SIM1 (Single-minded homolog 1) in Homo sapiens [P81133]

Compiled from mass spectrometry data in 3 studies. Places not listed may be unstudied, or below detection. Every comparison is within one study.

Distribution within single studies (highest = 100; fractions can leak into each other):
- BT-549 cells 100, MDA-MB-468 cells 86, SUM185PE cells 69, HCC1599 cells 52, down to MDA-MB-231 cells 28

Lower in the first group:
- iPSC 201B7 vs parental dermal fibroblasts [human induced pluripotent stem cells 201B7 vs human dermal fibroblasts HDF1388 in culture]: 1.5-fold (n=3)

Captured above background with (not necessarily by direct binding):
- MAFG miniTurbo pull-down (DMSO) vs NLS-miniTurbo control [streptavidin pull-downs of biotinylated proteins from human HEK293T cells expressing miniTurbo fusions]: quantified only in MAFG DMSO (n=2)
- ZNF746 miniTurbo pull-down (DMSO) vs NLS-miniTurbo control [streptavidin pull-downs of biotinylated proteins from human HEK293T cells expressing miniTurbo fusions]: quantified only in ZNF746 DMSO (n=3)